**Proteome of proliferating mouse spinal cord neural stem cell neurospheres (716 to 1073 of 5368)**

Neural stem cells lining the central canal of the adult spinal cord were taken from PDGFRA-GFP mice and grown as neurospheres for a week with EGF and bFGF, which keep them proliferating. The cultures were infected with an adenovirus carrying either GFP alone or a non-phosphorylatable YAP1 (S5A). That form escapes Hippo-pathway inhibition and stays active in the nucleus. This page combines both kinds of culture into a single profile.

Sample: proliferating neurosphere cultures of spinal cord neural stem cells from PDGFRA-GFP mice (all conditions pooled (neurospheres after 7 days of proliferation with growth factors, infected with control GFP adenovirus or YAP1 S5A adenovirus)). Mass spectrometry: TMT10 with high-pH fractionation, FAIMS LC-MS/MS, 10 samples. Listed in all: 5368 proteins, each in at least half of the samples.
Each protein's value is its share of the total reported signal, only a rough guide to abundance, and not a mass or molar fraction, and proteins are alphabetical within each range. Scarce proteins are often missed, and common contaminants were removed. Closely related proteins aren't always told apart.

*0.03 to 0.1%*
Aacs [Q9D2R0]; Acaa1a [Q921H8]; Acadm [P45952]; Acads [Q07417]; Acot1 [O55137]; Actl6a [Q9Z2N8]; Adnp [Q9Z103]; Adprh [P54923]; Adss2 [P46664]; Ahcyl1 [Q80SW1]; Ak2 [Q9WTP6]; Akr1a1 [Q9JII6]; Aldh18a1 [Q9Z110]; Aldh1l2 [Q8K009]; Aldh7a1 [Q9DBF1]; Ap2m1 [P84091]; Arf4 [P61750]; Arfgap2 [Q99K28]; Arhgap18 [Q8K0Q5].
Arhgef2 [Q60875]; Arpc1b [Q9WV32]; Asns [Q61024]; Atad3a [Q925I1]; Atl3 [Q91YH5]; Bag6 [Q9Z1R2]; Baz1b [Q9Z277]; Blmh [Q8R016]; Bpnt1 [Q9Z0S1]; Btf3 [Q64152]; Capns1 [O88456]; Cbr1 [P48758]; Ccar1 [Q8CH18]; Cdv3 [Q4VAA2]; Chchd3 [Q9CRB9]; Clic4 [Q9QYB1]; Clint1 [Q99KN9]; Cops4 [O88544]; Cstf3 [Q99LI7].
Ctbp1 [O88712]; Ctr9 [Q62018]; Cul2 [Q9D4H8]; Ddx17 [Q501J6]; Ddx19a [Q61655]; Ddx23 [D3Z0M9]; Dhx29 [Q6PGC1]; Dnaja1 [P63037]; Dnajb11 [Q99KV1]; Dnajb4 [Q9D832]; Dnajc7 [Q9QYI3]; Dnajc9 [Q91WN1]; Dock1 [Q8BUR4]; Echs1 [Q8BH95]; Eef1d [P57776]; Ehd4 [Q9EQP2]; Eif1ax/Eif1a [Q8BMJ3]; Eif2a [Q8BJW6]; Eif3d [O70194].
Eif3j1/Eif3j2 [Q3UGC7]; Eif4a3 [Q91VC3]; Eif4g2 [Q62448]; Eif4h [Q9WUK2]; Elp1 [Q7TT37]; Emc1 [Q8C7X2]; Esd [Q9R0P3]; Etfb [Q9DCW4]; Ewsr1 [Q61545]; FAM120A [Q6A0A9]; Farsa [Q8C0C7]; Flii [Q9JJ28]; Fut8 [Q9WTS2]; Gfpt1 [P47856]; Glo1 [Q9CPU0]; Glyr1 [Q922P9]; H2ax [P27661]; Hdgf [P51859]; Hmgn5 [Q9JL35].
Hnrnpul1 [Q8VDM6]; Hspa4l [P48722]; Idh3b [Q91VA7]; Ilf2 [Q9CXY6]; Ipo4 [Q8VI75]; Itga3 [Q62470]; Itga6 [Q61739]; Itgav [P43406]; Kpna2 [P52293]; Larp4 [Q8BWW4]; Lbr [Q3U9G9]; Ldlr [P35951]; Letm1 [Q9Z2I0]; Lima1 [Q9ERG0]; Lss [Q8BLN5]; Luc7l3 [Q5SUF2]; Manf [Q9CXI5]; Map4k4 [P97820]; Marcksl1 [P28667].
Mbd3 [Q9Z2D8]; Mlec [Q6ZQI3]; Msh6 [P54276]; Mtx2 [O88441]; Ncapg [E9PWG6]; Ncaph [Q8C156]; Ncbp1 [Q3UYV9]; Ndufa9 [Q9DC69]; Ndufs2 [Q91WD5]; Nrdc [Q8BHG1]; Nsf [P46460]; Nudt21 [Q9CQF3]; Nufip2 [Q5F2E7]; Nup133 [Q8R0G9]; Nup153 [E9Q3G8]; Nup155 [Q99P88]; Nup210 [Q9QY81]; Nxf1 [Q99JX7]; Papss1 [Q60967].
Pbxip1 [Q3TVI8]; Pcbp2 [Q61990]; Pcid2 [Q8BFV2]; Pck2 [Q8BH04]; Pcnp [Q6P8I4]; Pdcd11 [Q6NS46]; Pea15 [Q62048]; Pfas [Q5SUR0]; Pgls [Q9CQ60]; Pgrmc1 [O55022]; Pnn [O35691]; Polr2a [P08775]; Polr2b [Q8CFI7]; Por [P37040]; Ppm1g [Q61074]; Ppp2ca/Ppp2cb [P63330]; Prdx3 [P20108]; Prkaca [P05132]; Prkar1a [Q9DBC7].
Prmt5 [Q8CIG8]; Prpf6 [Q91YR7]; Prps2 [Q9CS42]; Psma2 [P49722]; Psmd4 [O35226]; Psmd7 [P26516]; Ptbp1 [P17225]; Ptges3 [Q9R0Q7]; Ptma [P26350]; Qdpr [Q8BVI4]; Rab14 [Q91V41]; Rab18 [P35293]; Rab31 [Q921E2]; Rab5c [P35278]; Rala [P63321]; Ranbp1 [P34022]; Rap1b [Q99JI6]; Rbm25 [B2RY56]; Rbm28 [Q8CGC6].
Rbm3 [O89086]; Rpl14 [Q9CR57]; Rpl27 [P61358]; Rpl28 [P41105]; Rpl9 [P51410]; Rps6ka3 [P18654]; Rsl1d1 [Q8BVY0]; Rtcb [Q99LF4]; Sdhb [Q9CQA3]; Sec23ip [Q6NZC7]; Sec24c [G3X972]; Set [Q9EQU5]; Slc12a4 [Q9JIS8]; Slc25a4 [P48962]; Smarca4 [Q3TKT4]; Smchd1 [Q6P5D8]; Snrpb/Snrpn [P27048]; Snx6 [Q6P8X1]; Sorbs2 [Q3UTJ2].
Spr [Q64105]; Sqle [P52019]; Srm [Q64674]; Srp54 [P14576]; Srsf2 [Q62093]; Supt5h [O55201]; Tbcb [Q9D1E6]; Tcerg1 [Q8CGF7]; Tial1 [P70318]; Tm9sf3 [Q9ET30]; Tmed10 [Q9D1D4]; Tns3 [Q5SSZ5]; Trnt1 [Q8K1J6]; Ube2l3 [P68037]; Ube2m [P61082]; Ube2n [P61089]; Ube2v2 [Q9D2M8]; Ube3a [O08759]; Ubtf [P25976].
Uchl5 [Q9WUP7]; Vapa [Q9WV55]; Vbp1 [P61759]; Vcpip1 [Q8CDG3]; Xpo5 [Q924C1]; Ybx1 [P62960]; Ykt6 [Q9CQW1]; Zfr [O88532].

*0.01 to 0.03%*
Abcf1 [Q6P542]; Acin1 [Q9JIX8]; Acox1 [Q9R0H0]; Acsl3 [Q9CZW4]; Actr1a [P61164]; Adsl [P54822]; Agk [Q9ESW4]; Anapc1 [P53995]; Anp32e [P97822]; Ap1m1 [P35585]; Ap3d1 [O54774].
Arpc1a [Q9R0Q6]; Arpc4 [P59999]; Asah1 [Q9WV54]; Atp6v0a1 [Q9Z1G4]; Bche [Q03311]; Bin1 [O08539]; Capza2 [P47754]; Cbr3 [Q8K354]; Cfl2 [P45591]; Clta [O08585]; Cnot9 [Q9JKY0].
Cope [O89079]; Cops5 [O35864]; Cotl1 [Q9CQI6]; Cox6b1 [P56391]; Cpne3 [Q8BT60]; Crot [Q9DC50]; Csad [Q9DBE0]; Dcps [Q9DAR7]; Ddx18 [Q8K363]; Dhrs4 [Q99LB2]; Dhx36 [Q8VHK9].
Dnajc13 [D4AFX7]; Dnajc3 [Q91YW3]; Drg2 [Q9QXB9]; Ech1 [O35459]; Edc4 [Q3UJB9]; Eea1 [Q8BL66]; Ehd2 [Q8BH64]; Eif3f [Q9DCH4]; Eif3m [Q99JX4]; Eif5 [P59325]; Erp29 [P57759].
Farp1 [F8VPU2]; Fat1 [A0A087WRT4]; Fbl [P35550]; Fen1 [P39749]; FPPCON_XP_001252647; G3bp2 [P97379]; Gdi1 [P50396]; Get3 [O54984]; Gldc [Q91W43]; Glod4 [Q9CPV4]; Gm2a [Q60648].
Gnaq [P21279]; Golgb1 [E9PVZ8]; Golph3 [Q9CRA5]; Gps1 [Q99LD4]; Gsto1 [O09131]; H1-2 [P15864]; Hectd1 [Q69ZR2]; Hibch [Q8QZS1]; Hnrnph1 [O35737]; Hnrnpll [Q921F4]; Idh3g [P70404].
Ik [Q9Z1M8]; Inppl1 [Q6P549]; Itpa [Q9D892]; Lman1 [Q9D0F3]; Lrpap1 [P55302]; Maoa [Q64133]; Map2k1 [P31938]; Metap2 [O08663]; Mia3 [Q8BI84]; Msh2 [P43247]; Mtdh [Q80WJ7].
Mtrex [Q9CZU3]; Myo1b [P46735]; Naca [P70670]; Ndufa10 [Q99LC3]; Ndufb5 [Q9CQH3]; Nln [Q91YP2]; Nme2 [Q01768]; Nmt1 [O70310]; Nploc4 [P60670]; Nucb1 [Q02819]; Nucks1 [Q80XU3].
Nudt5 [Q9JKX6]; Ogt [Q8CGY8]; Otub1 [Q7TQI3]; P10404 (MLV-related proviral Env polyprotein); Pabpc4 [Q6PHQ9]; Pak1ip1 [Q9DCE5]; Pdap1 [Q3UHX2]; Pfdn2 [O70591]; Pfkl [P12382]; Pgam5 [Q8BX10]; Picalm [Q7M6Y3].
Pitpnb [P53811]; Plbd2 [Q3TCN2]; Plcb3 [P51432]; Plod1 [Q9R0E2]; Pola1 [P33609]; Pold1 [P52431]; Psap [Q61207]; Psmb3 [Q9R1P1]; Psmc3 [O88685]; Psme3 [P61290]; Ptgr2 [Q8VDQ1].
Ptpn23 [Q6PB44]; Purb [O35295]; Pycr2 [Q922Q4]; Rbm12 [Q8R4X3]; Rbm26 [Q6NZN0]; Rbm39 [Q8VH51]; Rdh11 [Q9QYF1]; Rnh1 [Q91VI7]; Rpl18 [P35980]; Rpl29 [P47915]; Rpl35a [O55142].
Rpl37a [P61514]; Rps14 [P62264]; Rps20 [P60867]; Rrm2 [P11157]; Rrp12 [Q6P5B0]; Sart3 [Q9JLI8]; Sec22b [O08547]; Sec63 [Q8VHE0]; Slk [O54988]; Smarcad1 [Q04692]; Smarcc2 [Q6PDG5].
Snx1 [Q9WV80]; Spon1 [Q8VCC9]; Srp14 [P16254]; Srsf3 [P84104]; Stag2 [O35638]; Strn3 [Q9ERG2]; Stt3b [Q3TDQ1]; Sub1 [P11031]; Supt6h [Q62383]; Thumpd1 [Q99J36]; Timm44 [O35857].
Tmx1 [Q8VBT0]; Tpm3 [P21107]; Tpm3-rs7 [D3Z2H9]; Tsfm [Q9CZR8]; Twf1 [Q91YR1]; Txndc5 [Q91W90]; U2surp [Q6NV83]; Ubqln2 [Q9QZM0]; Umps [P13439]; Uqcrb [Q9D855]; Vps35 [Q9EQH3].
Vps4b [P46467]; Vrk1 [Q80X41]; Vwa5a [Q99KC8]; Xrn2 [Q9DBR1]; Ythdf2 [Q91YT7]; Zc3h15 [Q3TIV5].